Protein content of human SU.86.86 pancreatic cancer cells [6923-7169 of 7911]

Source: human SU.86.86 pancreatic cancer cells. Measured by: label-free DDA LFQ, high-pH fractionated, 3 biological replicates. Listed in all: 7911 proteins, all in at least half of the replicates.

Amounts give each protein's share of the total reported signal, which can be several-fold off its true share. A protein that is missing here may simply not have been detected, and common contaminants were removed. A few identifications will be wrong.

Protection of telomeres protein 1 (POT1)  1.6 ppm
Zinc finger protein OZF (ZNF146)  1.6 ppm
UV radiation resistance-associated gene protein (UVRAG)  1.6 ppm
Cytohesin-2 (CYTH2)  1.6 ppm, found in 2 of 3
Dynactin subunit 5 (DCTN5)  1.6 ppm
Zinc finger protein 316 (ZNF316)  1.6 ppm
Citramalyl-CoA lyase, mitochondrial (CLYBL)  1.6 ppm
Transcription factor RelB (RELB)  1.6 ppm
NAD-dependent protein deacetylase sirtuin-7 (SIRT7)  1.6 ppm
Ras-related protein Rab-33A (RAB33A)  1.6 ppm
BCL2/adenovirus E1B 19 kDa protein-interacting protein 2 (BNIP2)  1.6 ppm
Sprouty-related, EVH1 domain-containing protein 2 (SPRED2)  1.6 ppm
AP-4 complex subunit beta-1 (AP4B1)  1.6 ppm, found in 2 of 3
Programmed cell death protein 7 (PDCD7)  1.6 ppm
Protein-tyrosine sulfotransferase 1 (TPST1)  1.6 ppm
Zinc finger X-chromosomal protein (ZFX/ZFY)  1.6 ppm
F-box/LRR-repeat protein 20 (FBXL20)  1.6 ppm
Target of rapamycin complex subunit LST8 (MLST8)  1.6 ppm
Actin maturation protease (ACTMAP)  1.6 ppm
Peptide-N(4)-(N-acetyl-beta-glucosaminyl)asparagine amidase (NGLY1)  1.6 ppm
OTU domain-containing protein 7B (OTUD7B)  1.6 ppm
Protein TMED8 (TMED8)  1.6 ppm
Rho GTPase-activating protein 12 (ARHGAP12)  1.6 ppm
Alpha-(1,3)-fucosyltransferase 4 (FUT4)  1.6 ppm
F-box/LRR-repeat protein 17 (FBXL17)  1.6 ppm
Zinc finger protein 362 (ZNF362)  1.6 ppm
Integrator complex assembly factor WDR73 (WDR73)  1.6 ppm
Protein-tyrosine kinase 2-beta (PTK2B)  1.6 ppm
Protein jagged-1 (JAG1)  1.6 ppm
DNA dC->dU-editing enzyme APOBEC-3G (APOBEC3G)  1.6 ppm
Homeobox protein Hox-D3 (HOXD3/HOXA3/HOXB3)  1.6 ppm
Heme oxygenase 1 (HMOX1)  1.6 ppm
Alpha-tocopherol transfer protein-like (TTPAL)  1.6 ppm
Ankyrin repeat and SOCS box protein 3 (ASB3)  1.6 ppm
Methionine synthase (MTR)  1.6 ppm
WD repeat-containing protein 54 (WDR54)  1.6 ppm
ADP-ribosylation factor-like protein 15 (ARL15)  1.6 ppm
Zinc finger protein 385B (ZNF385B)  1.6 ppm, found in 2 of 3
Protein Abitram (ABITRAM)  1.6 ppm
Thioredoxin-like protein 4B (TXNL4B)  1.6 ppm
Transmembrane prolyl 4-hydroxylase (P4HTM)  1.6 ppm
Decapping and exoribonuclease protein (DXO)  1.6 ppm
Beta/gamma crystallin domain-containing protein 2 (CRYBG2)  1.6 ppm
E3 SUMO-protein ligase PIAS3 (PIAS3)  1.6 ppm
Importin subunit alpha-6 (KPNA5)  1.5 ppm
Galactose-3-O-sulfotransferase 3 (GAL3ST3)  1.5 ppm
PH and SEC7 domain-containing protein 1 (PSD)  1.5 ppm, found in 2 of 3
Small ribosomal subunit protein mS38 (AURKAIP1)  1.5 ppm
Schlafen family member 13 (SLFN13)  1.5 ppm
Centrosome and spindle pole-associated protein 1 (CSPP1)  1.5 ppm, found in 2 of 3
Ankyrin repeat and SAM domain-containing protein 1A (ANKS1A)  1.5 ppm
Tetratricopeptide repeat protein 9A (TTC9)  1.5 ppm
TLC domain-containing protein 1 (TLCD1)  1.5 ppm
F-box/LRR-repeat protein 4 (FBXL4)  1.5 ppm
DENN domain-containing protein 3 (DENND3)  1.5 ppm
Homeobox protein unc-4 homolog (UNCX)  1.5 ppm
Mitotic checkpoint serine/threonine-protein kinase BUB1 (BUB1)  1.5 ppm
Cyclic AMP-dependent transcription factor ATF-2 (ATF2)  1.5 ppm
Allograft inflammatory factor 1-like (AIF1L)  1.5 ppm
Neurocalcin-delta (NCALD)  1.5 ppm
Inositol hexakisphosphate kinase 1 (IP6K1)  1.5 ppm
TBC1 domain family member 1 (TBC1D1)  1.5 ppm
Centromere protein P (CENPP)  1.5 ppm
Phosphorylase b kinase gamma catalytic chain, liver/testis isoform (PHKG2)  1.5 ppm
Ceramide-1-phosphate transfer protein (CPTP)  1.5 ppm
Breast carcinoma-amplified sequence 1 (BCAS1)  1.5 ppm
Choline kinase alpha (CHKA)  1.5 ppm
ARL14 effector protein (ARL14EP)  1.5 ppm
Tastin (TROAP)  1.5 ppm
Protein-associating with the carboxyl-terminal domain of ezrin (SCYL3)  1.5 ppm
Proline-rich protein 12 (PRR12)  1.5 ppm
Xanthine dehydrogenase/oxidase (XDH)  1.5 ppm
GRB2-associated-binding protein 2 (GAB2)  1.5 ppm
Transcription factor E2F6 (E2F6)  1.5 ppm
ADP-ribosylation factor-like protein 4C (ARL4C)  1.5 ppm
Actin filament-associated protein 1-like 1 (AFAP1L1)  1.5 ppm
Arpin (ARPIN)  1.5 ppm
Solute carrier family 35 member G2 (SLC35G2)  1.5 ppm
DNA-directed RNA polymerase III subunit RPC8 (POLR3H)  1.5 ppm
Syndecan-2 (SDC2)  1.5 ppm, found in 2 of 3
Kelch repeat and BTB domain-containing protein 4 (KBTBD4)  1.5 ppm
Nuclear receptor-binding factor 2 (NRBF2)  1.5 ppm
Mitogen-activated protein kinase kinase kinase 21 (MAP3K21)  1.5 ppm
Tyrosine-protein kinase ABL2 (ABL2)  1.5 ppm
ATPase PAAT (PAAT)  1.5 ppm
Glia maturation factor gamma (GMFG)  1.5 ppm
Rap guanine nucleotide exchange factor 6 (RAPGEF6)  1.5 ppm
WD repeat-containing protein 20 (WDR20)  1.5 ppm
Zinc finger CCHC domain-containing protein 7 (ZCCHC7)  1.5 ppm
Macrophage colony-stimulating factor 1 (CSF1)  1.5 ppm
Migration and invasion enhancer 1 (MIEN1)  1.5 ppm
DDB1- and CUL4-associated factor 6 (DCAF6)  1.5 ppm
Coenzyme Q-binding protein COQ10 homolog A, mitochondrial (COQ10A)  1.5 ppm
Diphosphoinositol polyphosphate phosphohydrolase 3-beta (NUDT11/NUDT10)  1.5 ppm
RANBP2-like and GRIP domain-containing protein 5/6 (RGPD5)  1.5 ppm
Leucine-rich repeat-containing protein 14 (LRRC14)  1.5 ppm
RNA-binding protein Musashi homolog 1 (MSI1)  1.5 ppm, found in 2 of 3
E3 ubiquitin-protein ligase RNF168 (RNF168)  1.5 ppm
Transmembrane protein adipocyte-associated 1 (TPRA1)  1.5 ppm
CCR4-NOT transcription complex subunit 4 (CNOT4)  1.5 ppm
Anaphase-promoting complex subunit 16 (ANAPC16)  1.4 ppm
Inactive tyrosine-protein kinase PEAK1 (PEAK1)  1.4 ppm, found in 2 of 3
Ankyrin repeat and SOCS box protein 1 (ASB1)  1.4 ppm
Transmembrane protein 94 (TMEM94)  1.4 ppm
Myelin regulatory factor (MYRF)  1.4 ppm
mRNA decay activator protein ZFP36L1 (ZFP36L1)  1.4 ppm
Poly(rC)-binding protein 3 (PCBP3)  1.4 ppm
Casein kinase I isoform gamma-2 (CSNK1G2)  1.4 ppm
Mitotic spindle assembly checkpoint protein MAD2B (MAD2L2)  1.4 ppm
ER degradation-enhancing alpha-mannosidase-like protein 1 (EDEM1)  1.4 ppm
Protein MCM10 homolog (MCM10)  1.4 ppm
Leucine zipper putative tumor suppressor 3 (LZTS3)  1.4 ppm
Interferon-induced helicase C domain-containing protein 1 (IFIH1)  1.4 ppm
Dedicator of cytokinesis protein 3 (DOCK3)  1.4 ppm, found in 2 of 3
Transmembrane protein 185B (TMEM185B)  1.4 ppm
[F-actin]-monooxygenase MICAL1 (MICAL1)  1.4 ppm, found in 2 of 3
Geranylgeranyl transferase type-1 subunit beta (PGGT1B)  1.4 ppm
Protein dpy-30 homolog (DPY30)  1.4 ppm
Ras-associated and pleckstrin homology domains-containing protein 1 (RAPH1)  1.4 ppm
Insulin-like growth factor-binding protein 5 (IGFBP5)  1.4 ppm
Transcription initiation factor TFIID subunit 1-like (TAF1L)  1.4 ppm
Malignant fibrous histiocytoma-amplified sequence 1 (MFHAS1)  1.4 ppm
Microtubule-associated serine/threonine-protein kinase 2 (MAST2)  1.4 ppm, found in 2 of 3
Solute carrier family 25 member 16 (SLC25A16)  1.4 ppm
Diphthine--ammonia ligase (DPH6)  1.4 ppm
Terminal nucleotidyltransferase 5A (TENT5A)  1.4 ppm
N-lysine methyltransferase SMYD2 (SMYD2)  1.4 ppm
Vacuolar-sorting protein SNF8 (SNF8)  1.4 ppm
Solute carrier family 2, facilitated glucose transporter member 12 (SLC2A12)  1.4 ppm
GATOR2 complex protein WDR24 (WDR24)  1.4 ppm
Zinc finger protein 703 (ZNF703)  1.4 ppm
GA-binding protein subunit beta-1 (GABPB1)  1.4 ppm
Myosin regulatory light polypeptide 9 (MYL9)  1.4 ppm
Four and a half LIM domains protein 3 (FHL3)  1.4 ppm
Adhesion G-protein coupled receptor V1 (ADGRV1)  1.4 ppm
Mediator of RNA polymerase II transcription subunit 29 (MED29)  1.4 ppm
Exonuclease 1 (EXO1)  1.4 ppm
Ninein (NIN)  1.4 ppm, found in 2 of 3
Tumor necrosis factor receptor superfamily member 11B (TNFRSF11B)  1.4 ppm
Band 4.1-like protein 4B (EPB41L4B)  1.4 ppm
C-myc promoter-binding protein (DENND4A)  1.4 ppm
Osteopetrosis-associated transmembrane protein 1 (OSTM1)  1.4 ppm
E3 ubiquitin-protein ligase RNF5 (RNF5)  1.4 ppm
N-acetyltransferase ESCO1 (ESCO1)  1.4 ppm
Leukocyte receptor cluster member 1 (LENG1)  1.4 ppm
Zinc finger BED domain-containing protein 5 (ZBED5)  1.4 ppm
Rho guanine nucleotide exchange factor TIAM2 (TIAM2)  1.4 ppm
DDB1- and CUL4-associated factor 16 (DCAF16)  1.4 ppm
Ventral anterior homeobox 1 (VAX1)  1.4 ppm, found in 2 of 3
Apoptosis-resistant E3 ubiquitin protein ligase 1 (AREL1)  1.3 ppm
Peptidyl-prolyl cis-trans isomerase FKBP7 (FKBP7)  1.3 ppm
Denticleless protein homolog (DTL)  1.3 ppm
ETS translocation variant 3 (ETV3)  1.3 ppm
Keratinocyte-associated transmembrane protein 2 (KCT2)  1.3 ppm, found in 2 of 3
TLC domain-containing protein 4 (TLCD4)  1.3 ppm
Phosphatidylinositide phosphatase SAC2 (INPP5F)  1.3 ppm
Transmembrane protein 53 (TMEM53)  1.3 ppm
Cyclin-L2 (CCNL2)  1.3 ppm
Xylulose kinase (XYLB)  1.3 ppm
Optic atrophy 3 protein (OPA3)  1.3 ppm
Cytochrome c oxidase assembly protein COX19 (COX19)  1.3 ppm
KAT8 regulatory NSL complex subunit 2 (KANSL2)  1.3 ppm
Kidney mitochondrial carrier protein 1 (SLC25A30)  1.3 ppm
Alpha-1,3-mannosyl-glycoprotein 4-beta-N-acetylglucosaminyltransferase A (MGAT4A)  1.3 ppm
Coiled-coil domain-containing protein 186 (CCDC186)  1.3 ppm
Interferon-induced GTP-binding protein Mx2 (MX2)  1.3 ppm
Voltage-gated purine nucleotide uniporter SLC17A9 (SLC17A9)  1.3 ppm
Ankyrin repeat domain-containing protein 54 (ANKRD54)  1.3 ppm, found in 2 of 3
Erythroid differentiation-related factor 1 (EDRF1)  1.3 ppm
G-protein coupled receptor-associated protein LMBRD2 (LMBRD2)  1.3 ppm
E3 ubiquitin-protein ligase TRIM13 (TRIM13)  1.3 ppm
Protocadherin gamma-C3 (PCDHGC3)  1.3 ppm
Monoacylglycerol lipase ABHD6 (ABHD6)  1.3 ppm
E3 ubiquitin-protein ligase MARCHF7 (MARCHF7)  1.3 ppm
Armadillo repeat-containing protein 5 (ARMC5)  1.3 ppm
FHF complex subunit HOOK interacting protein 2A (FHIP2A)  1.3 ppm
Signal peptide peptidase-like 2B (SPPL2B)  1.3 ppm
Threonine aspartase 1 (TASP1)  1.3 ppm, found in 2 of 3
Ski-like protein (SKIL)  1.3 ppm
AP-4 complex accessory subunit RUSC1 (RUSC1)  1.3 ppm
Glutathione S-transferase theta-1 (GSTT1)  1.3 ppm
RalA-binding protein 1 (RALBP1)  1.3 ppm
Tudor domain-containing protein 3 (TDRD3)  1.3 ppm
Podocalyxin-like protein 2 (PODXL2)  1.3 ppm
cGMP-inhibited 3',5'-cyclic phosphodiesterase 3B (PDE3B)  1.3 ppm
Riboflavin kinase (RFK)  1.3 ppm
MARVEL domain-containing protein 3 (MARVELD3)  1.3 ppm
Adenylate cyclase type 7 (ADCY7)  1.3 ppm
BolA-like protein 1 (BOLA1)  1.3 ppm
BCAS3 microtubule associated cell migration factor (BCAS3)  1.3 ppm
F-box DNA helicase 1 (FBH1)  1.3 ppm
Sugar phosphate exchanger 3 (SLC37A3)  1.3 ppm
Collagen alpha-1(VIII) chain (COL8A1)  1.3 ppm
E3 ubiquitin-protein ligase HECW1 (HECW1)  1.3 ppm
Tuftelin (TUFT1)  1.3 ppm
Zinc finger and BTB domain-containing protein 41 (ZBTB41)  1.3 ppm
Arginase-1 (ARG1)  1.3 ppm
AP-4 complex subunit sigma-1 (AP4S1)  1.3 ppm
Beta-adducin (ADD2)  1.3 ppm
Protein shisa-2 homolog (SHISA2)  1.3 ppm
Zinc finger protein 385A (ZNF385A)  1.3 ppm
ATP-binding cassette sub-family G member 1 (ABCG1)  1.3 ppm
AN1-type zinc finger protein 3 (ZFAND3)  1.3 ppm
Ras association domain-containing protein 1 (RASSF1)  1.3 ppm
Glycoprotein endo-alpha-1,2-mannosidase (MANEA)  1.3 ppm
Tandem C2 domains nuclear protein (TC2N)  1.3 ppm
Tubulin-specific chaperone cofactor E-like protein (TBCEL)  1.3 ppm
Sorting nexin-11 (SNX11)  1.3 ppm
Formin-1 (FMN1)  1.3 ppm
BTB/POZ domain-containing adapter for CUL3-mediated RhoA degradation protein 3 (KCTD10)  1.3 ppm
E3 ubiquitin-protein ligase RNF187 (RNF187)  1.3 ppm
Alpha-N-acetyl-neuraminyl-2,3-beta-galactosyl-1,3-N-acetyl-galactosaminide alpha-2,6-sialyltransferase (ST6GALNAC4)  1.3 ppm
Interleukin-4 receptor subunit alpha (IL4R)  1.3 ppm, found in 2 of 3
Mediator of RNA polymerase II transcription subunit 31 (MED31)  1.3 ppm
Magnesium transporter MRS2 homolog, mitochondrial (MRS2)  1.3 ppm
Glucosamine-6-phosphate deaminase 2 (GNPDA2)  1.3 ppm
Glucose-6-phosphate exchanger SLC37A1 (SLC37A1)  1.3 ppm
Intermembrane lipid transfer protein VPS13D (VPS13D)  1.3 ppm
Guided entry of tail-anchored proteins factor 1 (GET1)  1.3 ppm
Gap junction beta-2 protein (GJB2)  1.3 ppm
Cytoplasmic tRNA 2-thiolation protein 1 (CTU1)  1.2 ppm
Enhancer of polycomb homolog 1 (EPC1)  1.2 ppm
Transcription initiation factor IIA subunit 1 (GTF2A1)  1.2 ppm
Uncharacterized aarF domain-containing protein kinase 5 (ADCK5)  1.2 ppm
Centrosomal AT-AC splicing factor (CENATAC)  1.2 ppm
WD repeat-containing protein WRAP73 (WRAP73)  1.2 ppm
Low-density lipoprotein receptor-related protein 6 (LRP6)  1.2 ppm
Zinc finger protein Helios (IKZF2)  1.2 ppm
Protein FAM219A (FAM219A)  1.2 ppm, found in 2 of 3
Transmembrane protease serine 2 (TMPRSS2)  1.2 ppm
Transcription elongation factor A protein-like 1 (TCEAL1)  1.2 ppm
Discoidin, CUB and LCCL domain-containing protein 1 (DCBLD1)  1.2 ppm
Inositol-trisphosphate 3-kinase A (ITPKA)  1.2 ppm
Protein FAN (NSMAF)  1.2 ppm
Kelch domain-containing protein 3 (KLHDC3)  1.2 ppm, found in 2 of 3
Maestro heat-like repeat-containing protein family member 1 (MROH1)  1.2 ppm
Neuronal growth regulator 1 (NEGR1)  1.2 ppm
Brain mitochondrial carrier protein 1 (SLC25A14)  1.2 ppm
Rhomboid-related protein 4 (RHBDD1)  1.2 ppm
MAP7 domain-containing protein 3 (MAP7D3)  1.2 ppm
Cytoplasmic tRNA 2-thiolation protein 2 (CTU2)  1.2 ppm
Transmembrane protein 161B (TMEM161B)  1.2 ppm
HAUS augmin-like complex subunit 2 (HAUS2)  1.2 ppm
GDNF-inducible zinc finger protein 1 (GZF1)  1.2 ppm
Chromodomain Y-like protein 2 (CDYL2)  1.2 ppm
Plasmolipin (PLLP)  1.2 ppm
Uncharacterized protein KIAA1143 (KIAA1143)  1.2 ppm